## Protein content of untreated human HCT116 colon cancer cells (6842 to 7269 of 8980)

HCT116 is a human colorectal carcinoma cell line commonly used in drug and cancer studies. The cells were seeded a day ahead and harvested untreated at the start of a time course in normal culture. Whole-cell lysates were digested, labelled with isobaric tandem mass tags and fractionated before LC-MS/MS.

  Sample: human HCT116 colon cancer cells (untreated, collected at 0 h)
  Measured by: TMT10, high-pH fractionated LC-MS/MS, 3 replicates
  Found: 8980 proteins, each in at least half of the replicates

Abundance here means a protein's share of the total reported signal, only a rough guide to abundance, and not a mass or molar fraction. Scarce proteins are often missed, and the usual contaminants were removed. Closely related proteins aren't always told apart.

6842. RERE — 6.3 ppm
6843. MON1B — 6.2 ppm
6844. GPSM2 — 6.2 ppm
6845. CEP76 — 6.2 ppm
6846. GALNT3 — 6.2 ppm
6847. EPDR1 — 6.2 ppm
6848. BBS7 — 6.2 ppm
6849. NOL3 — 6.2 ppm
6850. CLDN4 — 6.2 ppm
6851. CEP83 — 6.2 ppm
6852. TAPT1 — 6.2 ppm
6853. MYORG — 6.2 ppm
6854. ELF1 — 6.2 ppm
6855. ADPRH — 6.2 ppm
6856. TULP3 — 6.2 ppm
6857. ZNF608 — 6.2 ppm, detected in 2 of 3
6858. ALDH1L2 — 6.2 ppm
6859. ETV4 — 6.2 ppm
6860. TSPYL2 — 6.2 ppm
6861. N4BP2 — 6.1 ppm
6862. RAP2A — 6.1 ppm
6863. RFTN1 — 6.1 ppm
6864. CABLES1 — 6.1 ppm
6865. PGPEP1 — 6.1 ppm
6866. TAB2 — 6.1 ppm
6867. SH2B1 — 6.1 ppm
6868. PABIR2 — 6.1 ppm
6869. ZBED1 — 6.1 ppm
6870. LIMK1 — 6.1 ppm
6871. SLC27A6 — 6.1 ppm
6872. HID1 — 6.1 ppm
6873. IL27RA — 6.1 ppm
6874. DCAF15 — 6.1 ppm
6875. POP5 — 6.1 ppm
6876. SPNS1 — 6.1 ppm
6877. SLC9A7 — 6.1 ppm
6878. HLA-DPB1 — 6.1 ppm
6879. TBCK — 6.1 ppm
6880. P3H2 — 6 ppm
6881. IFIT3 — 6 ppm
6882. INIP — 6 ppm
6883. MAN2B2 — 6 ppm
6884. FAM193A — 6 ppm
6885. BET1L — 6 ppm
6886. MMP2 — 6 ppm
6887. COP1 — 6 ppm
6888. THTPA — 6 ppm
6889. MED17 — 6 ppm
6890. TTC7A — 6 ppm
6891. QSOX1 — 6 ppm
6892. SLC23A2 — 6 ppm
6893. PPP2R3C — 5.9 ppm
6894. ANTKMT — 5.9 ppm
6895. SHQ1 — 5.9 ppm
6896. TIMM17A — 5.9 ppm
6897. HROB — 5.9 ppm
6898. KBTBD4 — 5.9 ppm
6899. SHROOM3 — 5.9 ppm
6900. IRF6 — 5.9 ppm
6901. SLC9A6 — 5.9 ppm
6902. EIF2AK1 — 5.9 ppm
6903. NSUN3 — 5.9 ppm
6904. OSBPL5 — 5.9 ppm
6905. HLA-G — 5.9 ppm
6906. BARD1 — 5.9 ppm
6907. PLA2G15 — 5.9 ppm
6908. PNPLA8 — 5.9 ppm
6909. PRELID1 — 5.9 ppm
6910. CYP24A1 — 5.9 ppm
6911. FAAH — 5.9 ppm
6912. CLUAP1 — 5.9 ppm
6913. BAK1 — 5.9 ppm
6914. NHS — 5.9 ppm
6915. SGSH — 5.9 ppm
6916. ZNF593 — 5.9 ppm
6917. MLXIP — 5.8 ppm
6918. NAV3 — 5.8 ppm
6919. PPP1R37 — 5.8 ppm
6920. ATG4C — 5.8 ppm
6921. NECTIN1 — 5.8 ppm
6922. TENT2 — 5.8 ppm
6923. ILRUN — 5.8 ppm
6924. CRADD — 5.8 ppm
6925. TM7SF3 — 5.8 ppm
6926. COL2A1 — 5.8 ppm
6927. ZBTB4 — 5.8 ppm, detected in 2 of 3
6928. GBA2 — 5.8 ppm
6929. SECISBP2 — 5.8 ppm
6930. CYTH2 — 5.8 ppm
6931. AKIRIN2 — 5.8 ppm
6932. DDR2 — 5.8 ppm
6933. TIMM17B — 5.7 ppm
6934. ANTXR2 — 5.7 ppm
6935. SNX13 — 5.7 ppm
6936. ITM2C — 5.7 ppm
6937. PPIP5K1 — 5.7 ppm
6938. DTNB — 5.7 ppm
6939. PRR5-ARHGAP8 — 5.7 ppm
6940. SMPD1 — 5.7 ppm
6941. TRIB1 — 5.7 ppm
6942. IFFO1 — 5.7 ppm
6943. BTBD1 — 5.7 ppm
6944. DMWD — 5.7 ppm
6945. DIXDC1 — 5.7 ppm
6946. ZBTB20 — 5.7 ppm
6947. MITD1 — 5.7 ppm
6948. HPSE — 5.7 ppm
6949. NDOR1 — 5.7 ppm
6950. LIPE — 5.7 ppm
6951. RFWD3 — 5.7 ppm
6952. CDR2L — 5.7 ppm
6953. ATF2 — 5.7 ppm
6954. MGAT5 — 5.7 ppm
6955. MYADM — 5.6 ppm
6956. YJU2B — 5.6 ppm
6957. TAF3 — 5.6 ppm
6958. CTBS — 5.6 ppm
6959. SPIRE1 — 5.6 ppm
6960. BCL2L12 — 5.6 ppm
6961. MAPKAPK5 — 5.6 ppm
6962. CHST6 — 5.6 ppm, detected in 2 of 3
6963. PGAP4 — 5.6 ppm
6964. NME6 — 5.6 ppm
6965. ARHGEF28 — 5.6 ppm
6966. DPY19L4 — 5.6 ppm
6967. RBM18 — 5.6 ppm
6968. DDX12P — 5.6 ppm
6969. SLC7A6OS — 5.6 ppm
6970. FLCN — 5.6 ppm
6971. UBN2 — 5.6 ppm
6972. GPBP1 — 5.6 ppm
6973. IP6K2 — 5.6 ppm
6974. TARS3 — 5.5 ppm
6975. CAPN15 — 5.5 ppm
6976. FBXO42 — 5.5 ppm
6977. SKI — 5.5 ppm
6978. USP20 — 5.5 ppm
6979. PSEN1 — 5.5 ppm
6980. TRAF5 — 5.5 ppm
6981. GGT7 — 5.5 ppm
6982. ZBTB43 — 5.5 ppm
6983. LY6K — 5.5 ppm
6984. EMB — 5.5 ppm
6985. KCNAB2 — 5.5 ppm
6986. TMEM186 — 5.5 ppm
6987. COBLL1 — 5.5 ppm
6988. YIF1A — 5.5 ppm
6989. RTN2 — 5.5 ppm, detected in 2 of 3
6990. BOLA1 — 5.5 ppm
6991. NCOA1 — 5.5 ppm
6992. EEF1AKMT1 — 5.5 ppm
6993. CSGALNACT2 — 5.5 ppm
6994. SULT1A4/SULT1A3 — 5.5 ppm
6995. SLC6A15 — 5.5 ppm
6996. OPA3 — 5.4 ppm, detected in 2 of 3
6997. PCMTD2 — 5.4 ppm
6998. TMEM19 — 5.4 ppm, detected in 2 of 3
6999. MAP9 — 5.4 ppm
7000. UPRT — 5.4 ppm
7001. CYP2S1 — 5.4 ppm
7002. PROSER1 — 5.4 ppm
7003. TPRG1L — 5.4 ppm
7004. SERINC1 — 5.4 ppm
7005. FGF2 — 5.4 ppm
7006. SLC2A3/SLC2A14 — 5.4 ppm
7007. RFXANK — 5.4 ppm
7008. ASB9 — 5.4 ppm
7009. M1AP — 5.4 ppm
7010. FURIN — 5.4 ppm
7011. TRAF1 — 5.4 ppm
7012. FRMD4A — 5.4 ppm
7013. PKP1 — 5.4 ppm, detected in 2 of 3
7014. ZNF516 — 5.3 ppm
7015. SYNGR1 — 5.3 ppm
7016. RAB17 — 5.3 ppm
7017. KLHL5 — 5.3 ppm
7018. PIK3CD — 5.3 ppm
7019. TASP1 — 5.3 ppm
7020. PIP4P2 — 5.3 ppm
7021. GGNBP2 — 5.3 ppm
7022. DTX2 — 5.3 ppm
7023. CAMKK1 — 5.3 ppm
7024. UBE2B — 5.3 ppm
7025. USP46 — 5.3 ppm
7026. CST6 — 5.3 ppm
7027. ZNF131 — 5.3 ppm
7028. MICALL2 — 5.3 ppm
7029. RHBDF1 — 5.3 ppm
7030. GSKIP — 5.3 ppm
7031. TMEM223 — 5.3 ppm
7032. RNPEPL1 — 5.3 ppm, detected in 2 of 3
7033. KLHDC10 — 5.3 ppm
7034. PTTG1/PTTG2/PTTG3P — 5.2 ppm
7035. PNPLA2 — 5.2 ppm
7036. TMPPE — 5.2 ppm
7037. DMD — 5.2 ppm, detected in 2 of 3
7038. ING4 — 5.2 ppm
7039. SEMA4B — 5.2 ppm
7040. FAM120C — 5.2 ppm
7041. GPN3 — 5.2 ppm
7042. EXTL3 — 5.2 ppm
7043. ADCY3 — 5.2 ppm
7044. TMEM63B — 5.2 ppm
7045. CENPN — 5.2 ppm
7046. ENGASE — 5.2 ppm
7047. ARHGEF39 — 5.2 ppm
7048. GID4 — 5.2 ppm
7049. RPGRIP1L — 5.2 ppm
7050. NEMP1 — 5.2 ppm
7051. C1orf174 — 5.2 ppm
7052. PARL — 5.2 ppm
7053. NAGPA — 5.2 ppm
7054. DOK1 — 5.2 ppm
7055. PKN3 — 5.2 ppm
7056. TRAPPC14 — 5.2 ppm
7057. RNF13 — 5.2 ppm
7058. ZBED5 — 5.2 ppm
7059. HMGXB4 — 5.2 ppm
7060. CADM1 — 5.2 ppm
7061. SNRK — 5.2 ppm
7062. FCSK — 5.2 ppm
7063. PLD1 — 5.2 ppm
7064. GPR89A/GPR89B — 5.2 ppm
7065. PLAAT3 — 5.2 ppm
7066. TOMM6 — 5.2 ppm
7067. ZFYVE27 — 5.1 ppm
7068. SNAPC2 — 5.1 ppm
7069. AHI1 — 5.1 ppm, detected in 2 of 3
7070. GNG2 — 5.1 ppm
7071. TMEM65 — 5.1 ppm
7072. JRK — 5.1 ppm, detected in 2 of 3
7073. POLR3H — 5.1 ppm
7074. TENM3 — 5.1 ppm
7075. SLC6A6 — 5.1 ppm
7076. SBF2 — 5.1 ppm
7077. CYREN — 5.1 ppm
7078. GPATCH2L — 5.1 ppm
7079. ARHGAP32 — 5.1 ppm
7080. CEP152 — 5.1 ppm
7081. SHROOM1 — 5.1 ppm
7082. ADARB1 — 5.1 ppm
7083. MTMR4 — 5.1 ppm
7084. TRIM37 — 5.1 ppm
7085. PWWP2A — 5.1 ppm
7086. PRIMPOL — 5.1 ppm
7087. C14orf119 — 5.1 ppm
7088. TESC — 5.1 ppm
7089. ABTB2 — 5.1 ppm
7090. RGP1 — 5.1 ppm
7091. VRK3 — 5.1 ppm
7092. DCAF10 — 5.1 ppm
7093. SPATA20 — 5 ppm
7094. GPRC5C — 5 ppm
7095. HSD17B3 — 5 ppm, detected in 2 of 3
7096. IL1RAP — 5 ppm
7097. LRRK1 — 5 ppm
7098. G2E3 — 5 ppm
7099. TECPR2 — 5 ppm
7100. TICRR — 5 ppm
7101. ELFN2 — 5 ppm
7102. SERGEF — 5 ppm
7103. PHLPP2 — 5 ppm
7104. BCL9 — 5 ppm
7105. ZNF552/ZNF814 — 5 ppm
7106. TIMM29 — 5 ppm
7107. RAB39B — 5 ppm, detected in 2 of 3
7108. MTRF1 — 5 ppm
7109. EEF1AKMT2 — 5 ppm
7110. CTTNBP2 — 5 ppm, detected in 2 of 3
7111. CTC1 — 5 ppm
7112. NGFR — 5 ppm
7113. ZNF503 — 5 ppm
7114. CNTNAP3 — 5 ppm
7115. STK11 — 5 ppm
7116. RNF138 — 5 ppm
7117. THSD4 — 5 ppm
7118. SEC22A — 5 ppm
7119. ZNF532 — 5 ppm
7120. JAM3 — 5 ppm
7121. LRP5 — 4.9 ppm
7122. SP2 — 4.9 ppm
7123. ATF6 — 4.9 ppm
7124. GSTT1 — 4.9 ppm
7125. ARMC5 — 4.9 ppm
7126. MRPS21 — 4.9 ppm
7127. RCE1 — 4.9 ppm
7128. GNPTG — 4.9 ppm
7129. DSCAM — 4.9 ppm
7130. CFAP418 — 4.9 ppm
7131. TBC1D31 — 4.9 ppm
7132. PLEKHJ1 — 4.9 ppm
7133. KPNA5 — 4.9 ppm
7134. CHST3 — 4.9 ppm
7135. SLC25A51 — 4.9 ppm
7136. AP5B1 — 4.9 ppm
7137. MICAL2 — 4.9 ppm
7138. HELB — 4.9 ppm
7139. TRMT12 — 4.9 ppm
7140. BST1 — 4.9 ppm
7141. SESN2 — 4.9 ppm
7142. SSH2 — 4.9 ppm
7143. REST — 4.9 ppm
7144. CRTC1 — 4.9 ppm
7145. GTF3C6 — 4.9 ppm
7146. ZNF654 — 4.9 ppm
7147. MDM4 — 4.8 ppm
7148. NCBP2AS2 — 4.8 ppm
7149. ZBTB2 — 4.8 ppm
7150. SCAP — 4.8 ppm
7151. CDPF1 — 4.8 ppm
7152. ATXN7 — 4.8 ppm
7153. PRMT6 — 4.8 ppm
7154. RAB4B — 4.8 ppm
7155. TBC1D7 — 4.8 ppm
7156. LYRM7 — 4.8 ppm
7157. ABHD3 — 4.8 ppm
7158. XYLT2 — 4.8 ppm
7159. SGPP1 — 4.8 ppm
7160. TMUB2 — 4.8 ppm
7161. LAGE3 — 4.8 ppm
7162. ZBTB1 — 4.8 ppm
7163. PIGO — 4.8 ppm
7164. SNX16 — 4.8 ppm
7165. GPD1 — 4.8 ppm
7166. DESI2 — 4.8 ppm
7167. HSD17B8 — 4.8 ppm
7168. TTC31 — 4.8 ppm
7169. CCDC82 — 4.8 ppm
7170. SYDE1 — 4.8 ppm
7171. WHAMM — 4.8 ppm
7172. MAPK12 — 4.8 ppm
7173. ZNF518B — 4.7 ppm
7174. MAP2K5 — 4.7 ppm
7175. CCDC71 — 4.7 ppm
7176. ZDHHC3 — 4.7 ppm
7177. TYSND1 — 4.7 ppm
7178. PXYLP1 — 4.7 ppm
7179. CLSTN3 — 4.7 ppm, detected in 2 of 3
7180. TMEM9B — 4.7 ppm
7181. BCL7B — 4.7 ppm
7182. HERPUD1 — 4.7 ppm
7183. DGCR6L/DGCR6 — 4.7 ppm
7184. ST7 — 4.7 ppm
7185. MUS81 — 4.7 ppm
7186. POLR3K — 4.7 ppm
7187. DERL2 — 4.7 ppm
7188. SMIM26 — 4.7 ppm
7189. EDEM2 — 4.7 ppm
7190. STK33 — 4.7 ppm, detected in 2 of 3
7191. BET1 — 4.7 ppm
7192. DYNC2LI1 — 4.7 ppm
7193. AFF1 — 4.7 ppm
7194. SLITRK6 — 4.7 ppm
7195. TRIM62 — 4.7 ppm
7196. ARHGAP19 — 4.7 ppm
7197. SNX24 — 4.7 ppm
7198. ZNF428 — 4.7 ppm
7199. DGKD — 4.7 ppm
7200. TCHP — 4.7 ppm
7201. CRAMP1 — 4.7 ppm
7202. BTBD9 — 4.7 ppm
7203. NACC2 — 4.7 ppm
7204. RLIM — 4.7 ppm
7205. PET100 — 4.7 ppm
7206. C1orf50 — 4.7 ppm
7207. AASDH — 4.7 ppm
7208. FBXO41 — 4.7 ppm, detected in 2 of 3
7209. UBE3D — 4.7 ppm
7210. FLYWCH1 — 4.7 ppm
7211. DTNBP1 — 4.7 ppm
7212. N4BP2L2 — 4.7 ppm
7213. HOXC10 — 4.6 ppm
7214. KDF1 — 4.6 ppm
7215. MGAT4B — 4.6 ppm
7216. OGFOD2 — 4.6 ppm
7217. FBXL3 — 4.6 ppm
7218. SLF1 — 4.6 ppm
7219. NAA80 — 4.6 ppm
7220. FIG4 — 4.6 ppm
7221. CHRAC1 — 4.6 ppm
7222. USB1 — 4.6 ppm
7223. GABPB1 — 4.6 ppm, detected in 2 of 3
7224. F11 — 4.6 ppm, detected in 2 of 3
7225. JMJD4 — 4.6 ppm
7226. STRADA — 4.6 ppm
7227. RGS3 — 4.6 ppm
7228. CCDC127 — 4.6 ppm
7229. OSBPL1A — 4.6 ppm
7230. ZNF655 — 4.6 ppm
7231. ZFHX4 — 4.6 ppm
7232. ZNF317 — 4.6 ppm
7233. WWP1 — 4.6 ppm
7234. SLC25A40 — 4.6 ppm
7235. CCNE2 — 4.6 ppm
7236. PXDN — 4.6 ppm
7237. WDR53 — 4.6 ppm
7238. AMMECR1 — 4.6 ppm
7239. NRM — 4.5 ppm
7240. ELK1 — 4.5 ppm
7241. TMOD2 — 4.5 ppm
7242. STRA6 — 4.5 ppm
7243. KAZN — 4.5 ppm
7244. INO80B — 4.5 ppm, detected in 2 of 3
7245. CIB1 — 4.5 ppm
7246. VEZT — 4.5 ppm
7247. C2CD2L — 4.5 ppm
7248. CEP20 — 4.5 ppm
7249. PLP2 — 4.5 ppm
7250. STING1 — 4.5 ppm
7251. SLC25A16 — 4.5 ppm
7252. DNAJC14 — 4.5 ppm
7253. CLDND1 — 4.5 ppm
7254. HLA-DQA1 — 4.5 ppm
7255. CCDC102A — 4.5 ppm
7256. EYA4 — 4.5 ppm
7257. ZMIZ2 — 4.5 ppm
7258. SHPRH — 4.5 ppm
7259. MAN2C1 — 4.5 ppm
7260. DIP2C — 4.5 ppm
7261. ZBTB7B — 4.5 ppm
7262. CENPX — 4.5 ppm
7263. NPEPL1 — 4.5 ppm
7264. TUBB1 — 4.5 ppm
7265. MAGI3 — 4.5 ppm
7266. MIGA1 — 4.5 ppm
7267. AP4M1 — 4.4 ppm
7268. TNFRSF1A — 4.4 ppm
7269. IFT52 — 4.4 ppm